Arabidopsis thaliana At3g58520 (Ubiquitin carboxyl-terminal hydrolase family protein)

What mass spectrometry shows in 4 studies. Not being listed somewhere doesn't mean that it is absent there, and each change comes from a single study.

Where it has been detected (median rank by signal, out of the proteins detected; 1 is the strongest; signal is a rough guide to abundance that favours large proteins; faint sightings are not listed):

• root	rank 4000 of 7100 (2 studies, 3800 to 4200)

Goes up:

• leaves of mature rosette of Arabidopsis thaliana; ciaf1-1 mutant vs wild type Col-0: 1.8× (n=2)

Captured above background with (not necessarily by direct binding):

• anti-HA pull-downs from mitochondria purified from Arabidopsis thaliana; mtIF3-HA pull-down vs wild-type control pull-down: quantified only in mtIF3-HA (n=2)